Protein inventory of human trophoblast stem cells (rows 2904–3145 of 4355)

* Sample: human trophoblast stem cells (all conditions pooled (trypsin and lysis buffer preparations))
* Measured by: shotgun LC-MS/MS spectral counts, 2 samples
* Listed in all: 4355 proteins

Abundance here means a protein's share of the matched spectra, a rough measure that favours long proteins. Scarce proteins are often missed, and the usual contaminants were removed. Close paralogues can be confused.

SNX17 (Sorting nexin-17): 65 ppm; CEP170B (Centrosomal protein of 170 kDa protein B): 65 ppm; MRPL55 (Large ribosomal subunit protein mL55): 65 ppm; BAG5 (BAG family molecular chaperone regulator 5): 65 ppm; TPX2 (Targeting protein for Xklp2): 65 ppm; FSTL1 (Follistatin-related protein 1): 65 ppm; THYN1 (Thymocyte nuclear protein 1): 65 ppm; PNKP (Bifunctional polynucleotide phosphatase/kinase): 65 ppm; GPD1L (Glycerol-3-phosphate dehydrogenase 1-like protein): 65 ppm; RCL1 (RNA 3'-terminal phosphate cyclase-like protein): 65 ppm.
SLC12A9 (Solute carrier family 12 member 9): 65 ppm; RPL37A (Large ribosomal subunit protein eL43): 65 ppm; CCDC85C (Coiled-coil domain-containing protein 85C): 65 ppm; TBC1D23 (TBC1 domain family member 23): 65 ppm; QNG1 (Queuosine 5'-phosphate N-glycosylase/hydrolase): 65 ppm; SNX8 (Sorting nexin-8): 65 ppm; MRPS10 (Small ribosomal subunit protein uS10m): 65 ppm; ORMDL3 (ORM1-like protein 3): 65 ppm; JUND (Transcription factor JunD): 65 ppm; SRSF6 (Serine/arginine-rich splicing factor 6): 65 ppm.
EIF2B5 (Translation initiation factor eIF2B subunit epsilon): 65 ppm; PDXK (Pyridoxal kinase): 65 ppm; SMYD2 (N-lysine methyltransferase SMYD2): 64 ppm; EP300 (Histone acetyltransferase p300): 64 ppm; VPS26B (Vacuolar protein sorting-associated protein 26B): 64 ppm; POLR1B (DNA-directed RNA polymerase I subunit RPA2): 64 ppm; EIF1AD (Probable RNA-binding protein EIF1AD): 64 ppm; RANBP9 (Ran-binding protein 9): 64 ppm; NDUFS6 (NADH dehydrogenase [ubiquinone] iron-sulfur protein 6, mitochondrial): 64 ppm; BET1 (BET1 homolog): 64 ppm.
EVI5L (EVI5-like protein): 64 ppm; FNBP1 (Formin-binding protein 1): 64 ppm; CDS2 (Phosphatidate cytidylyltransferase 2): 64 ppm; KIF1C (Kinesin-like protein KIF1C): 64 ppm; IRF6 (Interferon regulatory factor 6): 64 ppm; FAM91A1 (Protein FAM91A1): 64 ppm; PPIG (Peptidyl-prolyl cis-trans isomerase G): 64 ppm; CANT1 (Soluble calcium-activated nucleotidase 1): 64 ppm; MRPL43 (Large ribosomal subunit protein mL43): 64 ppm; ELOVL1 (Very long chain fatty acid elongase 1): 64 ppm.
SMTN (Smoothelin): 64 ppm; MINPP1 (Multiple inositol polyphosphate phosphatase 1): 64 ppm; CCDC88A (Girdin): 64 ppm; RABEP1 (Rab GTPase-binding effector protein 1): 64 ppm; GID8 (Glucose-induced degradation protein 8 homolog): 64 ppm; SSU72 (RNA polymerase II subunit A C-terminal domain phosphatase SSU72): 64 ppm; DDX24 (ATP-dependent RNA helicase DDX24): 63 ppm; VRK2 (Serine/threonine-protein kinase VRK2): 63 ppm; MAP1A (Microtubule-associated protein 1A): 63 ppm; HLA-C (HLA class I histocompatibility antigen, C alpha chain): 63 ppm.
COASY (Bifunctional coenzyme A synthase): 63 ppm; UBFD1 (Ubiquitin domain-containing protein UBFD1): 63 ppm; ARL6IP1 (ADP-ribosylation factor-like protein 6-interacting protein 1): 63 ppm; ISCA2 (Iron-sulfur cluster assembly 2 homolog, mitochondrial): 63 ppm; FANCD2 (Fanconi anemia group D2 protein): 63 ppm; EIF2B4 (Translation initiation factor eIF2B subunit delta): 63 ppm; H1-10 (Histone H1.10): 63 ppm; A0A0B4J2D5: 62 ppm; ABR (Active breakpoint cluster region-related protein): 62 ppm; VAMP2 (Vesicle-associated membrane protein 2): 62 ppm.
CTTNBP2NL (CTTNBP2 N-terminal-like protein): 62 ppm; SNRPB (Small nuclear ribonucleoprotein-associated proteins B and B'): 62 ppm; CCDC93 (Coiled-coil domain-containing protein 93): 62 ppm; AXL (Tyrosine-protein kinase receptor UFO): 61 ppm; HAPLN1/HAPLN3 (Hyaluronan and proteoglycan link protein 1): 61 ppm; WDR89 (WD repeat-containing protein 89): 60 ppm; TMED4 (Transmembrane emp24 domain-containing protein 4): 60 ppm; IFITM3 (Interferon-induced transmembrane protein 3): 60 ppm; RER1 (Protein RER1): 60 ppm; B3GNT3 (N-acetyllactosaminide beta-1,3-N-acetylglucosaminyltransferase 3): 60 ppm.
MGAT3 (Beta-1,4-mannosyl-glycoprotein 4-beta-N-acetylglucosaminyltransferase): 60 ppm; ATG4B (Cysteine protease ATG4B): 60 ppm; SDHC (Succinate dehydrogenase cytochrome b560 subunit, mitochondrial): 60 ppm; GULP1 (PTB domain-containing engulfment adapter protein 1): 60 ppm; LSM2 (U6 snRNA-associated Sm-like protein LSm2): 60 ppm; ALG2 (Alpha-1,3/1,6-mannosyltransferase ALG2): 60 ppm; DIMT1 (Dimethyladenosine transferase): 60 ppm; TSR1 (Pre-rRNA-processing protein TSR1 homolog): 60 ppm; CZIB (CXXC motif containing zinc binding protein): 60 ppm; MPHOSPH10 (U3 small nucleolar ribonucleoprotein protein MPP10): 60 ppm.
STAT2 (Signal transducer and activator of transcription 2): 60 ppm; HMBS (Porphobilinogen deaminase): 60 ppm; GSKIP (GSK3B-interacting protein): 59 ppm; SPAG7 (Sperm-associated antigen 7): 59 ppm; MRPS30 (Large ribosomal subunit protein mL65): 59 ppm; RPS27 (Small ribosomal subunit protein eS27): 59 ppm; UBE2C (Ubiquitin-conjugating enzyme E2 C): 59 ppm; PTBP3 (Polypyrimidine tract-binding protein 3): 59 ppm; TRIM33 (E3 ubiquitin-protein ligase TRIM33): 59 ppm; ARPC1A (Actin-related protein 2/3 complex subunit 1A): 59 ppm.
ERCC6 (DNA excision repair protein ERCC-6): 59 ppm; UFSP2 (Ufm1-specific protease 2): 59 ppm; YIPF5 (Protein YIPF5): 59 ppm; PIGT (GPI-anchor transamidase component PIGT): 59 ppm; TMBIM1 (Protein lifeguard 3): 59 ppm; SELENOF (Selenoprotein F): 59 ppm; ZNG1A (Zinc-regulated GTPase metalloprotein activator 1A): 59 ppm; GPRC5A (Retinoic acid-induced protein 3): 59 ppm; GFUS (GDP-L-fucose synthase): 59 ppm; CSNK1A1 (Casein kinase I isoform alpha): 59 ppm.
VLDLR (Very low-density lipoprotein receptor): 59 ppm; ASS1 (Argininosuccinate synthase): 59 ppm; SNRPD1 (Small nuclear ribonucleoprotein Sm D1): 59 ppm; UCK2 (Uridine-cytidine kinase 2): 59 ppm; RAB5A (Ras-related protein Rab-5A): 59 ppm; MNAT1 (CDK-activating kinase assembly factor MAT1): 59 ppm; CDC42BPG (Serine/threonine-protein kinase MRCK gamma): 59 ppm; THOC6 (THO complex subunit 6): 59 ppm; TINAGL1 (Tubulointerstitial nephritis antigen-like): 59 ppm; SEC24A (Protein transport protein Sec24A): 59 ppm.
SEC61B (Protein transport protein Sec61 subunit beta): 59 ppm; TNPO2 (Transportin-2): 59 ppm; GTF3C4 (General transcription factor 3C polypeptide 4): 59 ppm; PRKD2 (Serine/threonine-protein kinase D2): 59 ppm; OGFOD1 (Prolyl 3-hydroxylase OGFOD1): 59 ppm; ITSN2 (Intersectin-2): 59 ppm; FYCO1 (FYVE and coiled-coil domain-containing protein 1): 59 ppm; ATP5MG (ATP synthase F(0) complex subunit g, mitochondrial): 59 ppm; ZNF207 (BUB3-interacting and GLEBS motif-containing protein ZNF207): 59 ppm; ZNF217 (Zinc finger protein 217): 59 ppm.
CLDN3 (Claudin-3): 59 ppm; PPWD1 (Peptidylprolyl isomerase domain and WD repeat-containing protein 1): 59 ppm; TRIOBP (TRIO and F-actin-binding protein): 59 ppm; ATG7 (Ubiquitin-like modifier-activating enzyme ATG7): 59 ppm; VKORC1L1 (Vitamin K epoxide reductase complex subunit 1-like protein 1): 59 ppm; PRKAB1 (5'-AMP-activated protein kinase subunit beta-1): 59 ppm; WDR74 (WD repeat-containing protein 74): 59 ppm; EPB41L5 (Band 4.1-like protein 5): 59 ppm; ATG5 (Autophagy protein 5): 59 ppm; XAGE3 (X antigen family member 3): 59 ppm.
CADM1 (Cell adhesion molecule 1): 59 ppm; THUMPD3 (tRNA (guanine(6)-N(2))-methyltransferase THUMP3): 58 ppm; UBR7 (Putative E3 ubiquitin-protein ligase UBR7): 58 ppm; KIAA0319L (Dyslexia-associated protein KIAA0319-like protein): 58 ppm; BAD (Bcl2-associated agonist of cell death): 58 ppm; PTS (6-pyruvoyl tetrahydrobiopterin synthase): 58 ppm; LAMB2 (Laminin subunit beta-2): 58 ppm; RSRC1 (Serine/Arginine-related protein 53): 58 ppm; RRP8 (Ribosomal RNA-processing protein 8): 58 ppm; TUBB4A (Tubulin beta-4A chain): 58 ppm.
DDX49 (Probable ATP-dependent RNA helicase DDX49): 58 ppm; AARSD1 (Alanyl-tRNA editing protein Aarsd1): 58 ppm; THOC1 (THO complex subunit 1): 58 ppm; PPM1F (Protein phosphatase 1F): 58 ppm; RFC3 (Replication factor C subunit 3): 58 ppm; SLAIN2 (SLAIN motif-containing protein 2): 58 ppm; SAP18 (Histone deacetylase complex subunit SAP18): 58 ppm; ARMT1 (Damage-control phosphatase ARMT1): 58 ppm; SMG1 (Serine/threonine-protein kinase SMG1): 58 ppm; MBD3 (Methyl-CpG-binding domain protein 3): 58 ppm.
TBC1D15 (TBC1 domain family member 15): 58 ppm; FECH (Ferrochelatase, mitochondrial): 58 ppm; CFDP1 (Craniofacial development protein 1): 58 ppm; KGD4 (Alpha-ketoglutarate dehydrogenase component 4): 58 ppm; NAV2 (Neuron navigator 2): 58 ppm; ARFGEF2 (Brefeldin A-inhibited guanine nucleotide-exchange protein 2): 58 ppm; DCAF13 (DDB1- and CUL4-associated factor 13): 58 ppm; RTKN (Rhotekin): 58 ppm; MRPS2 (Small ribosomal subunit protein uS2m): 58 ppm; HDDC2 (5'-deoxynucleotidase HDDC2): 58 ppm.
RAD23A (UV excision repair protein RAD23 homolog A): 58 ppm; SYNPO (Synaptopodin): 58 ppm; TTI1 (TELO2-interacting protein 1 homolog): 58 ppm; ANKLE2 (Ankyrin repeat and LEM domain-containing protein 2): 58 ppm; LARS2 (Leucine--tRNA ligase, mitochondrial): 58 ppm; VTI1A (Vesicle transport through interaction with t-SNAREs homolog 1A): 58 ppm; PACS1 (Phosphofurin acidic cluster sorting protein 1): 58 ppm; CDK12 (Cyclin-dependent kinase 12): 58 ppm; ISCU (Iron-sulfur cluster assembly enzyme ISCU): 58 ppm; CHMP6 (Charged multivesicular body protein 6): 58 ppm.
ARHGEF35 (Rho guanine nucleotide exchange factor 35): 58 ppm; SCFD2 (Sec1 family domain-containing protein 2): 58 ppm; GNAQ (Guanine nucleotide-binding protein G(q) subunit alpha): 58 ppm; ADIRF (Adipogenesis regulatory factor): 58 ppm; PKIB (cAMP-dependent protein kinase inhibitor beta): 58 ppm; MRPS21 (Small ribosomal subunit protein bS21m): 58 ppm; VPS18 (Vacuolar protein sorting-associated protein 18 homolog): 58 ppm; ERGIC3 (Endoplasmic reticulum-Golgi intermediate compartment protein 3): 58 ppm; UBXN6 (UBX domain-containing protein 6): 58 ppm; EIF4EBP2 (Eukaryotic translation initiation factor 4E-binding protein 2): 58 ppm.
ADAM15 (Disintegrin and metalloproteinase domain-containing protein 15): 58 ppm; ATAD1 (Outer mitochondrial transmembrane helix translocase): 58 ppm; AFTPH (Aftiphilin): 58 ppm; HOOK2 (Protein Hook homolog 2): 58 ppm; FBN2 (Fibrillin-2): 58 ppm; H1-2 (Histone H1.2): 58 ppm; NIF3L1 (NIF3-like protein 1): 58 ppm; DERA (Deoxyribose-phosphate aldolase): 58 ppm; MRPL9 (Large ribosomal subunit protein bL9m): 58 ppm; MAP3K7 (Mitogen-activated protein kinase kinase kinase 7): 58 ppm.
CTIF (CBP80/20-dependent translation initiation factor): 58 ppm; RIOX1 (Ribosomal oxygenase 1): 58 ppm; MRPL39 (Large ribosomal subunit protein mL39): 58 ppm; NR2C2AP (Nuclear receptor 2C2-associated protein): 58 ppm; USP16 (Ubiquitin carboxyl-terminal hydrolase 16): 58 ppm; MRPS16 (Small ribosomal subunit protein bS16m): 58 ppm; MTUS1 (Microtubule-associated tumor suppressor 1): 58 ppm; FAHD1 (Oxaloacetate tautomerase FAHD1, mitochondrial): 58 ppm; PRKACA (cAMP-dependent protein kinase catalytic subunit alpha): 58 ppm; NXF1 (Nuclear RNA export factor 1): 58 ppm.
BCKDHA (2-oxoisovalerate dehydrogenase subunit alpha, mitochondrial): 58 ppm; ANAPC1 (Anaphase-promoting complex subunit 1): 58 ppm; SPRY4 (Protein sprouty homolog 4): 58 ppm; MOB4 (MOB-like protein phocein): 58 ppm; ECHDC1 (Ethylmalonyl-CoA decarboxylase): 58 ppm; PAG1 (Phosphoprotein associated with glycosphingolipid-enriched microdomains 1): 58 ppm; NPC1 (NPC intracellular cholesterol transporter 1): 58 ppm; CDK9 (Cyclin-dependent kinase 9): 58 ppm; CDA (Cytidine deaminase): 58 ppm; QKI (KH domain-containing RNA-binding protein QKI): 56 ppm.
RIMOC1 (RAB7A-interacting MON1-CCZ1 complex subunit 1): 56 ppm; POFUT2 (GDP-fucose protein O-fucosyltransferase 2): 56 ppm; CNOT9 (CCR4-NOT transcription complex subunit 9): 56 ppm; ZC3H7B (Zinc finger CCCH domain-containing protein 7B): 56 ppm; EHMT1 (Histone-lysine N-methyltransferase EHMT1): 56 ppm; METTL1 (tRNA (guanine-N(7)-)-methyltransferase): 56 ppm; ATG16L1 (Autophagy-related protein 16-1): 56 ppm; UBL4A (Ubiquitin-like protein 4A): 56 ppm; SYNRG (Synergin gamma): 56 ppm; MID1 (E3 ubiquitin-protein ligase Midline-1): 56 ppm.
AACS (Acetoacetyl-CoA synthetase): 56 ppm; TUFT1 (Tuftelin): 56 ppm; NUP160 (Nuclear pore complex protein Nup160): 56 ppm; SH3BGRL2 (SH3 domain-binding glutamic acid-rich-like protein 2): 56 ppm; LRSAM1 (E3 ubiquitin-protein ligase LRSAM1): 56 ppm; ZFPL1 (Zinc finger protein-like 1): 56 ppm; TRIR (Telomerase RNA component interacting RNase): 56 ppm; GAR1 (H/ACA ribonucleoprotein complex subunit 1): 56 ppm; TRIM32 (E3 ubiquitin-protein ligase TRIM32): 56 ppm; CNPY3 (Protein canopy homolog 3): 56 ppm.
PPP1R12C (Protein phosphatase 1 regulatory subunit 12C): 56 ppm; QDPR (Dihydropteridine reductase): 56 ppm; STX5 (Syntaxin-5): 56 ppm; UFM1 (Ubiquitin-fold modifier 1): 56 ppm; RRP1B (Ribosomal RNA processing protein 1 homolog B): 56 ppm; CDKN2AIP (CDKN2A-interacting protein): 56 ppm; CD151 (CD151 antigen): 56 ppm; USP48 (Ubiquitin carboxyl-terminal hydrolase 48): 56 ppm; MRTO4 (mRNA turnover protein 4 homolog): 56 ppm; SP100 (Nuclear autoantigen Sp-100): 56 ppm.
TTC38 (Tetratricopeptide repeat protein 38): 56 ppm; LSM12 (Protein LSM12): 56 ppm.